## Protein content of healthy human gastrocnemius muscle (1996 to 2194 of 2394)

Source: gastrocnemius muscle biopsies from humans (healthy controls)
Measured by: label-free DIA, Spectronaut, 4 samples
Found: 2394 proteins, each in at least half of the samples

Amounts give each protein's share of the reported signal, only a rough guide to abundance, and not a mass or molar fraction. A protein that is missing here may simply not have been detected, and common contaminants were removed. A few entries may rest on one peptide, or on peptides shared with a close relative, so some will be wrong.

CSNK2A1/CSNK2A3 (Casein kinase II subunit alpha) [P68400]: 9.8 ppm; MTX1 (Metaxin-1) [Q13505]: 9.8 ppm; DNPEP (Aspartyl aminopeptidase) [Q9ULA0]: 9.8 ppm; SFXN1 (Sideroflexin-1) [Q9H9B4]: 9.8 ppm; APOL1 (Apolipoprotein L1) [O14791]: 9.8 ppm; SULT1A1/SULT1A2 (Sulfotransferase 1A1) [P50225]: 9.7 ppm; SUPT16H (FACT complex subunit SPT16) [Q9Y5B9]: 9.7 ppm; ZMPSTE24 (CAAX prenyl protease 1 homolog) [O75844]: 9.7 ppm; MRPL46 (Large ribosomal subunit protein mL46) [Q9H2W6]: 9.7 ppm; TRIM54 (Tripartite motif-containing protein 54) [Q9BYV2]: 9.6 ppm; HSPBP1 (Hsp70-binding protein 1) [Q9NZL4]: 9.6 ppm; VKORC1L1 (Vitamin K epoxide reductase complex subunit 1-like protein 1) [Q8N0U8]: 9.6 ppm; NFS1 (Cysteine desulfurase) [Q9Y697]: 9.6 ppm.
ENPP4 (Bis(5'-adenosyl)-triphosphatase ENPP4) [Q9Y6X5]: 9.6 ppm; EIF2B3 (Translation initiation factor eIF2B subunit gamma) [Q9NR50]: 9.6 ppm; DCLK1 (Serine/threonine-protein kinase DCLK1) [O15075]: 9.6 ppm; RAB5C (Ras-related protein Rab-5C) [P51148]: 9.6 ppm; TMED1 (Transmembrane emp24 domain-containing protein 1) [Q13445]: 9.5 ppm; ATP5IF1 (ATPase inhibitor, mitochondrial) [Q9UII2]: 9.5 ppm; MTAP (S-methyl-5'-thioadenosine phosphorylase) [Q13126]: 9.5 ppm; RPL28 (Large ribosomal subunit protein eL28) [P46779]: 9.5 ppm; DYNLT1 (Dynein light chain Tctex-type 1) [P63172]: 9.5 ppm; MMAB (Corrinoid adenosyltransferase MMAB) [Q96EY8]: 9.5 ppm; PAK2 (Serine/threonine-protein kinase PAK 2) [Q13177]: 9.5 ppm; AIMP2 (Aminoacyl tRNA synthase complex-interacting multifunctional protein 2) [Q13155]: 9.5 ppm; PRKAR2B (cAMP-dependent protein kinase type II-beta regulatory subunit) [P31323]: 9.5 ppm.
PVALB (Parvalbumin alpha) [P20472]: 9.5 ppm; STMN1 (Stathmin) [P16949]: 9.5 ppm; PPP1R12B (Protein phosphatase 1 regulatory subunit 12B) [O60237]: 9.5 ppm; SNRPE (Small nuclear ribonucleoprotein E) [P62304]: 9.4 ppm; GGT5 (Glutathione hydrolase 5 proenzyme) [P36269]: 9.4 ppm; ARPC1B (Actin-related protein 2/3 complex subunit 1B) [O15143]: 9.4 ppm; TRIP10 (Cdc42-interacting protein 4) [Q15642]: 9.4 ppm; EMC2 (ER membrane protein complex subunit 2) [Q15006]: 9.4 ppm; TARDBP (TAR DNA-binding protein 43) [Q13148]: 9.4 ppm; UBE2H (Ubiquitin-conjugating enzyme E2 H) [P62256]: 9.4 ppm; FBL (rRNA 2'-O-methyltransferase fibrillarin) [P22087]: 9.4 ppm; PRPSAP1 (Phosphoribosyl pyrophosphate synthase-associated protein 1) [Q14558]: 9.4 ppm; SLC16A1 (Monocarboxylate transporter 1) [P53985]: 9.4 ppm.
USP13 (Ubiquitin carboxyl-terminal hydrolase 13) [Q92995]: 9.3 ppm; ILF2 (Interleukin enhancer-binding factor 2) [Q12905]: 9.3 ppm; CD38 (ADP-ribosyl cyclase/cyclic ADP-ribose hydrolase 1) [P28907]: 9.3 ppm; DYNC1LI1 (Cytoplasmic dynein 1 light intermediate chain 1) [Q9Y6G9]: 9.2 ppm; HUWE1 (E3 ubiquitin-protein ligase HUWE1) [Q7Z6Z7]: 9.2 ppm; PRKG1 (cGMP-dependent protein kinase 1) [Q13976]: 9.2 ppm; SERPINA6 (Corticosteroid-binding globulin) [P08185]: 9.2 ppm; LETM1 (Mitochondrial proton/calcium exchanger protein) [O95202]: 9.2 ppm; LYRM7 (Complex III assembly factor LYRM7) [Q5U5X0]: 9.2 ppm; LCP1 (Plastin-2) [P13796]: 9.2 ppm; COASY (Bifunctional coenzyme A synthase) [Q13057]: 9.2 ppm; RPA3 (Replication protein A 14 kDa subunit) [P35244]: 9.2 ppm; PHYHD1 (Phytanoyl-CoA dioxygenase domain-containing protein 1) [Q5SRE7]: 9.2 ppm.
TIMM44 (Mitochondrial import inner membrane translocase subunit TIM44) [O43615]: 9.2 ppm; SQSTM1 (Sequestosome-1) [Q13501]: 9.2 ppm; WASH3P/WASH2P (Putative WAS protein family homolog 3) [C4AMC7]: 9.1 ppm; IGKV1-6/IGKV1-17 (Immunoglobulin kappa variable 1-6) [A0A0C4DH72]: 9.1 ppm; DPYD (Dihydropyrimidine dehydrogenase [NADP(+)]) [Q12882]: 9.1 ppm; STRN3 (Striatin-3) [Q13033]: 9.1 ppm; OPLAH (5-oxoprolinase) [O14841]: 9.1 ppm; DHX15 (ATP-dependent RNA helicase DHX15) [O43143]: 9.1 ppm; MAVS (Mitochondrial antiviral-signaling protein) [Q7Z434]: 9.1 ppm; TXNRD1 (Thioredoxin reductase 1, cytoplasmic) [Q16881]: 9 ppm; HARS1 (Histidine--tRNA ligase, cytoplasmic) [P12081]: 9 ppm; EIF3D (Eukaryotic translation initiation factor 3 subunit D) [O15371]: 9 ppm; VARS1 (Valine--tRNA ligase) [P26640]: 9 ppm.
TNPO1 (Transportin-1) [Q92973]: 9 ppm; NCEH1 (Neutral cholesterol ester hydrolase 1) [Q6PIU2]: 9 ppm; CORO1C (Coronin-1C) [Q9ULV4]: 9 ppm; PROCR (Endothelial protein C receptor) [Q9UNN8]: 9 ppm; CAMSAP2 (Calmodulin-regulated spectrin-associated protein 2) [Q08AD1]: 8.9 ppm; IBA57 (Iron-sulfur cluster assembly factor IBA57, mitochondrial) [Q5T440]: 8.9 ppm; AGT (Angiotensinogen) [P01019]: 8.9 ppm; SNX9 (Sorting nexin-9) [Q9Y5X1]: 8.9 ppm; DMTN (Dematin) [Q08495]: 8.9 ppm; NCAM1 (Neural cell adhesion molecule 1) [P13591]: 8.9 ppm; TMEM14C (Transmembrane protein 14C) [Q9P0S9]: 8.9 ppm; LEMD2 (LEM domain-containing protein 2) [Q8NC56]: 8.9 ppm; CDS2 (Phosphatidate cytidylyltransferase 2) [O95674]: 8.9 ppm.
ARHGDIB (Rho GDP-dissociation inhibitor 2) [P52566]: 8.9 ppm; EIF3M (Eukaryotic translation initiation factor 3 subunit M) [Q7L2H7]: 8.8 ppm; UBA3 (NEDD8-activating enzyme E1 catalytic subunit) [Q8TBC4]: 8.8 ppm; MT-ND3 (NADH-ubiquinone oxidoreductase chain 3) [P03897]: 8.8 ppm; CUL1 (Cullin-1) [Q13616]: 8.8 ppm; APIP (Methylthioribulose-1-phosphate dehydratase) [Q96GX9]: 8.8 ppm; SNX2 (Sorting nexin-2) [O60749]: 8.8 ppm; PPP6C (Serine/threonine-protein phosphatase 6 catalytic subunit) [O00743]: 8.7 ppm; DCTPP1 (dCTP pyrophosphatase 1) [Q9H773]: 8.7 ppm; SH3GLB1 (Endophilin-B1) [Q9Y371]: 8.7 ppm; MAGED2 (Melanoma-associated antigen D2) [Q9UNF1]: 8.7 ppm; FSD2 (Fibronectin type III and SPRY domain-containing protein 2) [A1L4K1]: 8.7 ppm; PPP1CA (Serine/threonine-protein phosphatase PP1-alpha catalytic subunit) [P62136]: 8.7 ppm.
EZR (Ezrin) [P15311]: 8.6 ppm; COPS6 (COP9 signalosome complex subunit 6) [Q7L5N1]: 8.6 ppm; DDX3X (ATP-dependent RNA helicase DDX3X) [O00571]: 8.6 ppm; CUL2 (Cullin-2) [Q13617]: 8.6 ppm; RABGGTA (Geranylgeranyl transferase type-2 subunit alpha) [Q92696]: 8.6 ppm; EPHX2 (Bifunctional epoxide hydrolase 2) [P34913]: 8.6 ppm; ETHE1 (Persulfide dioxygenase ETHE1, mitochondrial) [O95571]: 8.6 ppm; IGHV1-18 (Immunoglobulin heavy variable 1-18) [A0A0C4DH31]: 8.6 ppm; CLC (Galectin-10) [Q05315]: 8.5 ppm; GNA11 (Guanine nucleotide-binding protein subunit alpha-11) [P29992]: 8.5 ppm; ENSA (Alpha-endosulfine) [O43768]: 8.5 ppm; HLA-DRA/HLA-DQA2 (HLA class II histocompatibility antigen, DR alpha chain) [P01903]: 8.5 ppm; FAHD2A (Oxaloacetate tautomerase FAHD2A, mitochondrial) [Q96GK7]: 8.5 ppm.
CBX1 (Chromobox protein homolog 1) [P83916]: 8.5 ppm; AGO2 (Protein argonaute-2) [Q9UKV8]: 8.5 ppm; SEPTIN10 (Septin-10) [Q9P0V9]: 8.4 ppm; APPL1 (DCC-interacting protein 13-alpha) [Q9UKG1]: 8.4 ppm; SEC13 (Protein SEC13 homolog) [P55735]: 8.4 ppm; NPEPL1 (Probable aminopeptidase NPEPL1) [Q8NDH3]: 8.4 ppm; PFDN4 (Prefoldin subunit 4) [Q9NQP4]: 8.4 ppm; FLII (Protein flightless-1 homolog) [Q13045]: 8.4 ppm; INF2 (Inverted formin-2) [Q27J81]: 8.4 ppm; KTN1 (Kinectin) [Q86UP2]: 8.4 ppm; ATP6V1G1 (V-type proton ATPase subunit G 1) [O75348]: 8.4 ppm; PALMD (Palmdelphin) [Q9NP74]: 8.4 ppm; NDUFAF3 (NADH dehydrogenase [ubiquinone] 1 alpha subcomplex assembly factor 3) [Q9BU61]: 8.4 ppm.
CNPY2 (Protein canopy homolog 2) [Q9Y2B0]: 8.3 ppm; PON1 (Serum paraoxonase/arylesterase 1) [P27169]: 8.3 ppm; SEC61A1 (Protein transport protein Sec61 subunit alpha isoform 1) [P61619]: 8.3 ppm; TACC2 (Transforming acidic coiled-coil-containing protein 2) [O95359]: 8.3 ppm; FBXL8 (F-box/LRR-repeat protein 8) [Q96CD0]: 8.3 ppm; RAB14 (Ras-related protein Rab-14) [P61106]: 8.3 ppm; GPC4 (Glypican-4) [O75487]: 8.3 ppm; SNRPA1 (U2 small nuclear ribonucleoprotein A') [P09661]: 8.3 ppm; ABHD16A (Phosphatidylserine lipase ABHD16A) [O95870]: 8.3 ppm; NUDCD2 (NudC domain-containing protein 2) [Q8WVJ2]: 8.2 ppm; SCP2 (Sterol carrier protein 2) [P22307]: 8.2 ppm; IDI1 (Isopentenyl-diphosphate Delta-isomerase 1) [Q13907]: 8.1 ppm; EIF1B/EIF1 (Eukaryotic translation initiation factor 1b) [O60739]: 8.1 ppm.
TMX3 (Protein disulfide-isomerase TMX3) [Q96JJ7]: 8.1 ppm; MDP1 (Magnesium-dependent phosphatase 1) [Q86V88]: 8.1 ppm; ACAA1 (3-ketoacyl-CoA thiolase, peroxisomal) [P09110]: 8.1 ppm; MFN2 (Mitofusin-2) [O95140]: 8.1 ppm; PIP4K2B (Phosphatidylinositol 5-phosphate 4-kinase type-2 beta) [P78356]: 8.1 ppm; TRIM28 (Transcription intermediary factor 1-beta) [Q13263]: 8 ppm; DCPS (m7GpppX diphosphatase) [Q96C86]: 8 ppm; MRPL12 (Large ribosomal subunit protein bL12m) [P52815]: 8 ppm; SUOX (Sulfite oxidase, mitochondrial) [P51687]: 7.9 ppm; GLUL (Glutamine synthetase) [P15104]: 7.9 ppm; MAP2K2 (Dual specificity mitogen-activated protein kinase kinase 2) [P36507]: 7.9 ppm; SEC24B (Protein transport protein Sec24B) [O95487]: 7.9 ppm; ALDH16A1 (Aldehyde dehydrogenase family 16 member A1) [Q8IZ83]: 7.8 ppm.
PRKCQ (Protein kinase C theta type) [Q04759]: 7.8 ppm; LYPLA2 (Acyl-protein thioesterase 2) [O95372]: 7.8 ppm; DHTKD1 (2-oxoadipate dehydrogenase complex component E1) [Q96HY7]: 7.8 ppm; TMEM126A (Transmembrane protein 126A) [Q9H061]: 7.8 ppm; TBC1D24 (TBC1 domain family member 24) [Q9ULP9]: 7.8 ppm; EIF4G2 (Eukaryotic translation initiation factor 4 gamma 2) [P78344]: 7.8 ppm; YARS1 (Tyrosine--tRNA ligase, cytoplasmic) [P54577]: 7.8 ppm; STYXL2 (Serine/threonine/tyrosine-interacting-like protein 2) [Q5VZP5]: 7.8 ppm; TMED2 (Transmembrane emp24 domain-containing protein 2) [Q15363]: 7.8 ppm; HSPA12B (Heat shock 70 kDa protein 12B) [Q96MM6]: 7.8 ppm; AP1G2 (AP-1 complex subunit gamma-like 2) [O75843]: 7.8 ppm; ELN (Elastin) [P15502]: 7.7 ppm; EMC1 (ER membrane protein complex subunit 1) [Q8N766]: 7.7 ppm.
BCKDHA (2-oxoisovalerate dehydrogenase subunit alpha, mitochondrial) [P12694]: 7.7 ppm; MOGS (Mannosyl-oligosaccharide glucosidase) [Q13724]: 7.7 ppm; H2AC21 (Histone H2A type 2-B) [Q8IUE6]: 7.7 ppm; TOR1AIP1 (Torsin-1A-interacting protein 1) [Q5JTV8]: 7.7 ppm; KLKB1 (Plasma kallikrein) [P03952]: 7.7 ppm; UBE2B (Ubiquitin-conjugating enzyme E2 B) [P63146]: 7.7 ppm; AP2S1 (AP-2 complex subunit sigma) [P53680]: 7.6 ppm; TPD52L2 (Tumor protein D54) [O43399]: 7.6 ppm; BPNT1 (3'(2'),5'-bisphosphate nucleotidase 1) [O95861]: 7.6 ppm; CD163 (Scavenger receptor cysteine-rich type 1 protein M130) [Q86VB7]: 7.6 ppm; UBXN1 (UBX domain-containing protein 1) [Q04323]: 7.6 ppm; SEC23A (Protein transport protein Sec23A) [Q15436]: 7.6 ppm; SERPINF2 (Alpha-2-antiplasmin) [P08697]: 7.5 ppm.
ACAD9 (Complex I assembly factor ACAD9, mitochondrial) [Q9H845]: 7.5 ppm; GALK1 (Galactokinase) [P51570]: 7.5 ppm; GFPT1 (Glutamine--fructose-6-phosphate aminotransferase [isomerizing] 1) [Q06210]: 7.5 ppm; PDXK (Pyridoxal kinase) [O00764]: 7.5 ppm; MCCC1 (Methylcrotonoyl-CoA carboxylase subunit alpha, mitochondrial) [Q96RQ3]: 7.4 ppm; LIMS1 (LIM and senescent cell antigen-like-containing domain protein 1) [P48059]: 7.4 ppm; EHBP1L1 (EH domain-binding protein 1-like protein 1) [Q8N3D4]: 7.4 ppm; FAM98A (Protein FAM98A) [Q8NCA5]: 7.4 ppm; USP9X (Ubiquitin carboxyl-terminal hydrolase 9X) [Q93008]: 7.4 ppm; FCGRT (IgG receptor FcRn large subunit p51) [P55899]: 7.4 ppm; ERBIN (Erbin) [Q96RT1]: 7.3 ppm; MGLL (Monoglyceride lipase) [Q99685]: 7.3 ppm; LRP1 (Prolow-density lipoprotein receptor-related protein 1) [Q07954]: 7.3 ppm.
G3BP1 (Ras GTPase-activating protein-binding protein 1) [Q13283]: 7.3 ppm; EIF3F (Eukaryotic translation initiation factor 3 subunit F) [O00303]: 7.2 ppm; NUDT9 (ADP-ribose pyrophosphatase, mitochondrial) [Q9BW91]: 7.2 ppm; UQCC1 (Ubiquinol-cytochrome c reductase complex assembly factor 1) [Q9NVA1]: 7.2 ppm; LARS1 (Leucine--tRNA ligase, cytoplasmic) [Q9P2J5]: 7.2 ppm; APOA2 (Apolipoprotein A-II) [P02652]: 7.1 ppm; CBX3 (Chromobox protein homolog 3) [Q13185]: 7.1 ppm; CHTOP (Chromatin target of PRMT1 protein) [Q9Y3Y2]: 7.1 ppm; PMPCA (Mitochondrial-processing peptidase subunit alpha) [Q10713]: 7.1 ppm; TMEM70 (Transmembrane protein 70, mitochondrial) [Q9BUB7]: 7.1 ppm; LMAN2 (Vesicular integral-membrane protein VIP36) [Q12907]: 7 ppm; ALPK3 (Alpha-protein kinase 3) [Q96L96]: 7 ppm; DARS2 (Aspartate--tRNA ligase, mitochondrial) [Q6PI48]: 7 ppm.
TIMM50 (Mitochondrial import inner membrane translocase subunit TIM50) [Q3ZCQ8]: 7 ppm; MMUT (Methylmalonyl-CoA mutase, mitochondrial) [P22033]: 7 ppm; SIRT2 (NAD-dependent protein deacetylase sirtuin-2) [Q8IXJ6]: 7 ppm; NMT1 (Glycylpeptide N-tetradecanoyltransferase 1) [P30419]: 7 ppm.